## Snap23, Synaptosomal-associated protein 23 in Mus musculus (entries 1 to 191 of 382)

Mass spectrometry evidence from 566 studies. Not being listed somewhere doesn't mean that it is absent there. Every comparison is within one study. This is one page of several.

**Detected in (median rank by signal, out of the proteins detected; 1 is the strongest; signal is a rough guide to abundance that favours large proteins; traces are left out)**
* mast cells; no. 180 of 6600 (1 study)
* liver-recruited macrophages; no. 200 of 4600 (1 study)
* peritoneal macrophages; no. 380 of 6800 (1 study)
* femur; no. 370 of 6200 (1 study)
* pelvis; no. 530 of 6100 (1 study)
* hepatoma cells; no. 660 of 8600 (1 study)
* forearm bone; no. 580 of 6400 (1 study)
* renal proximal tubule cells; no. 350 of 2000 (1 study)
* Hoxb8-derived neutrophils; no. 530 of 3900 (1 study)
* peritoneal mast cells; no. 580 of 4700 (1 study)
* spinal cord macrophages; no. 780 of 8400 (1 study)
* pancreatic cancer organoids; no. 620 of 5100 (1 study)
* osteoclasts; no. 580 of 3400 (1 study)
* cultured microglia; no. 840 of 7000 (1 study)
* macrophages; no. 770 of 5500 (2 studies, 450 to 1100)
* splenic red pulp macrophages; no. 860 of 6400 (1 study)
* kidney glomerulus; no. 1000 of 8800 (1 study)
* peritoneal exudate cells; no. 750 of 4700 (1 study)
* RIL-175 cells; no. 520 of 1900 (1 study)
* monocytic MDSCs; no. 520 of 1900 (1 study)
* cecal submucosal edema; no. 560 of 2100 (1 study)
* mini-oocytes; no. 990 of 6000 (1 study)
* liver sinusoidal endothelial cells; no. 1000 of 6500 (1 study)
* intestine; no. 1200 of 7800 (2 studies, 720 to 1700)
* glomerular endothelial cells; no. 880 of 4000 (1 study)
* Hoxb8-derived macrophages; no. 920 of 4300 (1 study)
* superior mesenteric artery; no. 700 of 2400 (1 study)
* calvaria; no. 970 of 4600 (1 study)
* hepatocytes; no. 1200 of 6600 (3 studies, 590 to 3200)
* kidney tubules; no. 1100 of 6100 (2 studies, 1100 to 1200)
* cardiac endothelial cells; no. 670 of 2100 (1 study)
* induced regulatory T cells; no. 910 of 3800 (1 study)
* pulmonary artery smooth muscle cells; no. 700 of 2200 (1 study)
* gonadal white adipocytes; no. 1300 of 7600 (1 study)
* hematopoietic stem cells; no. 1100 of 4900 (2 studies, 810 to 1300)
* posterior presomitic mesoderm; no. 1300 of 7400 (1 study)
* bone marrow-derived macrophages; no. 920 of 3600 (13 studies, middle half 840 to 1100)
* pancreatic cancer cells; no. 1300 of 7100 (1 study)
* bone marrow neutrophils; no. 1000 of 4000 (3 studies, 600 to 1300)
* blood myeloid cells; no. 1300 of 6000 (1 study)
* MEF cells; no. 1200 of 5100 (1 study)
* alveolar macrophages; no. 1100 of 4000 (1 study)
* Hoxb8 progenitor cells; no. 1200 of 4800 (1 study)
* somites; no. 1500 of 7500 (1 study)
* ML-1 cells; no. 1400 of 7000 (1 study)
* subcutaneous white adipose tissue; no. 1300 of 6100 (3 studies, 1300 to 2500)
* lung; no. 1300 of 5700 (18 studies, middle half 970 to 1700)
* anterior presomitic mesoderm; no. 1500 of 7500 (1 study)
* orthotopic ovarian tumor; no. 520 of 930 (1 study)
* thymus; no. 1500 of 7800 (3 studies, 1500 to 1600)
* hematopoietic progenitor cells; no. 1400 of 6600 (1 study)
* liver endothelial cells; no. 1100 of 4100 (1 study)
* pericytes; no. 1200 of 5000 (1 study)
* reticulocytes; no. 800 of 2000 (1 study)
* epididymal white adipose tissue; no. 1300 of 4800 (5 studies, 1100 to 1400)
* small cell lung cancer cells; no. 1400 of 5700 (1 study)
* lung fibroblasts; no. 1600 of 7100 (1 study)
* bone marrow-derived dendritic cells; no. 1000 of 2900 (2 studies, 860 to 1100)
* large intestine; no. 1600 of 7300 (1 study)
* Hepa 1-6 cells; no. 1500 of 6100 (2 studies, 1100 to 1800)
* bEnd.3 cells; no. 1400 of 5300 (2 studies, 1300 to 1400)
* glomerulus; no. 1200 of 4200 (5 studies, 500 to 2800)
* bone marrow monocytes; no. 1200 of 4100 (1 study)
* lung neutrophils; no. 1200 of 4000 (2 studies, 1000 to 1400)
* MPC3 cells; no. 960 of 2500 (1 study)
* spleen; no. 1600 of 6600 (11 studies, middle half 1400 to 2100)
* gonadal adipose tissue; no. 1500 of 6400 (1 study)
* pluripotent stem cells; no. 1600 of 7000 (1 study)
* microglia; no. 1500 of 6100 (8 studies, middle half 1200 to 1700)
* kidney; no. 1400 of 5100 (23 studies, middle half 1200 to 1700)
* pancreatic epithelial cells; no. 1400 of 5400 (1 study)
* mIMCD-3 cells; no. 1400 of 5100 (2 studies, 950 to 1800)
* calvarial osteoblasts; no. 1400 of 4800 (1 study)
* leukemia stem cells; no. 1500 of 6100 (2 studies, 1500 to 1600)
* NIH-3T3 cells; no. 1500 of 5700 (5 studies, 1000 to 3300)
* lung tumor-derived cells; no. 840 of 1800 (1 study)
* head; no. 1500 of 5800 (1 study)
* preMegE bone marrow progenitors; no. 1300 of 4200 (1 study)
* bone marrow inflammatory monocytes; no. 1600 of 6700 (1 study)
* stomach; no. 1800 of 7700 (3 studies, 1500 to 2000)
* brain endothelial cells; no. 1300 of 4300 (5 studies, 1100 to 2000)
* back skin; no. 1200 of 3600 (1 study)
* right atrium; no. 1500 of 5500 (1 study)
* bone marrow-derived macrophages (Mus musculus with Mycobacterium avium); no. 960 of 2100 (1 study)
* glomeruli; no. 2000 of 9700 (1 study)
* blood progenitor cells; no. 1900 of 8300 (1 study)
* embryonic fibroblasts; no. 1400 of 4800 (24 studies, middle half 1300 to 1900)
* prostate; no. 1200 of 3100 (2 studies, 920 to 1400)
* C2C12 myotubes; no. 1300 of 3800 (3 studies, 1000 to 2300)
* tenocytes; no. 1700 of 6200 (1 study)
* blastocyst; no. 1400 of 4400 (3 studies, 960 to 1600)
* skin fibroblasts; no. 1500 of 5400 (1 study)
* BV-2 cells; no. 1600 of 6000 (5 studies, 1000 to 4100)
* kidney abscess (Mus musculus with Staphylococcus aureus); no. 970 of 2100 (1 study)
* 3T3-L1 adipocytes; no. 1200 of 3000 (1 study)
* left atrium; no. 1600 of 5500 (1 study)
* kidney cortex; no. 910 of 1800 (1 study)
* preCFU-E bone marrow progenitors; no. 1500 of 4400 (1 study)
* N9 microglia; no. 1800 of 6300 (1 study)
* full-grown oocytes; no. 1400 of 3800 (2 studies, 1200 to 1600)
* MutuDC cells; no. 1800 of 6400 (1 study)
* blood plasma; no. 1100 of 2400 (1 study)
* cortical astrocytes; no. 1900 of 6500 (1 study)
* mesangial cells; no. 1400 of 3500 (1 study)
* lineage-negative bone marrow cells; no. 1500 of 4000 (1 study)
* Ba/F3 cells; no. 1600 of 4900 (3 studies, 1300 to 2000)
* soleus muscle; no. 1600 of 4800 (5 studies, 610 to 2900)
* bone marrow; no. 1600 of 4400 (4 studies, 1100 to 2000)
* embryonic stem cells; no. 1700 of 5000 (24 studies, middle half 1400 to 2200)
* J774A.1 cells; no. 1800 of 5900 (1 study)
* pancreas; no. 2100 of 7400 (2 studies, 1900 to 2200)
* preosteoclasts; no. 1800 of 5600 (1 study)
* primary hepatocytes; no. 1700 of 4900 (2 studies, 880 to 2500)
* fibroblasts; no. 1900 of 6400 (2 studies, 1600 to 2200)
* synovial fluid; no. 1100 of 2000 (1 study)
* visceral adipose tissue; no. 2300 of 8700 (1 study)
* immortalized bone marrow-derived macrophages; no. 1600 of 4400 (5 studies, 1200 to 2400)
* astrocytes; no. 2000 of 6800 (2 studies, 1700 to 2400)
* colon epithelium (Mus musculus with Citrobacter rodentium); no. 2000 of 6300 (1 study)
* aorta; no. 1600 of 4000 (4 studies, 740 to 2100)
* Neuro-2a cells; no. 2100 of 7200 (2 studies, 1000 to 3300)
* diaphragm; no. 2000 of 6100 (1 study)
* blood basophils; no. 1600 of 3700 (1 study)
* right ventricle; no. 1800 of 4900 (3 studies, 1200 to 2100)
* left ventricle; no. 1800 of 4900 (4 studies, 1100 to 2700)
* Pfa1 cells; no. 1600 of 4100 (1 study)
* heart infarct border zone; no. 1400 of 2900 (1 study)
* Paneth cells (Mus musculus with Salmonella enterica); no. 1800 of 4600 (1 study)
* intestinal epithelial cells; no. 2200 of 7300 (1 study)
* bone marrow-derived dendritic cells (Mus musculus with Murine coronavirus); no. 1300 of 2600 (1 study)
* Paneth cells; no. 1800 of 4600 (1 study)
* natural killer cells; no. 1800 of 4600 (1 study)
* CD4+ T cells; no. 2200 of 7100 (6 studies, 1800 to 3600)
* pancreatic islets; no. 2200 of 7200 (4 studies, 2000 to 2500)
* cardiomyocytes; no. 2000 of 5800 (2 studies, 1700 to 2400)
* nucleus pulposus; no. 1700 of 4300 (1 study)
* forepaw; no. 1600 of 3500 (1 study)
* colon epithelial cells; no. 1800 of 4700 (5 studies, 1600 to 2400)
* liver; no. 1900 of 5100 (71 studies, middle half 1600 to 2300)
* sperm; no. 1700 of 4200 (3 studies, 1600 to 1800)
* heart; no. 1700 of 4200 (25 studies, middle half 1500 to 1900)
* primary myoblasts; no. 1700 of 4100 (1 study)
* sublingual gland; no. 1700 of 3900 (1 study)
* gastruloids; no. 1900 of 5000 (1 study)
* AML cells; no. 2000 of 5600 (1 study)
* cortical thymic epithelial cells; no. 1500 of 2900 (1 study)
* colon; no. 1800 of 4400 (8 studies, middle half 1700 to 2200)
* cardiac outflow tract; no. 2200 of 6200 (1 study)
* aortic arch; no. 1200 of 1900 (2 studies, 1100 to 1300)
* intestinal crypts; no. 1700 of 3800 (2 studies, 830 to 2600)
* skin; no. 1400 of 2700 (3 studies, 1200 to 2200)
* subcutaneous adipose tissue; no. 2600 of 8700 (1 study)
* fetal liver HSPCs; no. 1700 of 3800 (1 study)
* RAW264.7 cells; no. 2100 of 5300 (3 studies, 1800 to 2300)
* embryo head; no. 2500 of 7400 (1 study)
* CD8+ T cells; no. 2400 of 6700 (12 studies, middle half 2100 to 3300)
* activated B cells; no. 2600 of 7800 (2 studies, 2400 to 2700)
* dentate gyrus; no. 2000 of 4700 (1 study)
* RAW264.7 cells (Mus musculus with Streptococcus suis); no. 1600 of 2800 (1 study)
* skeletal muscle; no. 1800 of 3700 (8 studies, middle half 1600 to 2100)
* CGR8 cells; no. 2300 of 6000 (1 study)
* small intestine epithelium; no. 1900 of 4200 (2 studies, 1800 to 2100)
* abscess interface (Mus musculus with Staphylococcus aureus); no. 1400 of 2200 (1 study)
* AML12 cells; no. 1900 of 4100 (3 studies, 1700 to 2300)
* immortalized macrophages; no. 1800 of 3400 (2 studies, 1200 to 2400)
* CLU177 cells; no. 1900 of 4100 (1 study)
* gastrocnemius muscle; no. 1900 of 4100 (3 studies, 990 to 2400)
* muscle; no. 1800 of 3500 (1 study)
* submandibular gland; no. 1900 of 3900 (1 study)
* tail tendon; no. 1500 of 2300 (1 study)
* heart left ventricle; no. 2100 of 4600 (2 studies, 1800 to 2300)
* sciatic nerve; no. 2100 of 4500 (3 studies, 2000 to 2500)
* MH22a cells; no. 2500 of 6300 (1 study)
* naive CD4+ T cells; no. 2000 of 4200 (2 studies, 1800 to 2300)
* granulosa cells; no. 1800 of 3200 (1 study)
* brown adipose tissue; no. 2300 of 5300 (6 studies, 1200 to 2500)
* MII oocytes; no. 2000 of 4200 (2 studies)
* paw skin; no. 2600 of 6900 (2 studies, 2100 to 3100)
* BMA3.1A7 cells; no. 2400 of 5500 (1 study)
* forebrain; no. 2800 of 7600 (1 study)
* E0771 cells; no. 2500 of 6000 (1 study)
* B cells; no. 2500 of 6000 (3 studies, 1700 to 3100)
* intestinal organoids; no. 2200 of 4600 (3 studies, 1300 to 3000)
* lung tumor; no. 2300 of 5000 (2 studies, 2100 to 2500)
* morula; no. 2100 of 4300 (2 studies, 2000 to 2200)
* IMG microglial cells; no. 2800 of 7700 (2 studies, 2600 to 3100)
* embryo; no. 2400 of 5400 (2 studies, 1400 to 3400)
* Th2 cells; no. 2800 of 7200 (2 studies, 2300 to 3200)
* spinal cord neural stem cells; no. 2400 of 5400 (1 study)
* bone marrow pro/pre-B cells; no. 2100 of 4200 (1 study)
* jejunum; no. 2500 of 5400 (3 studies, 1300 to 2500)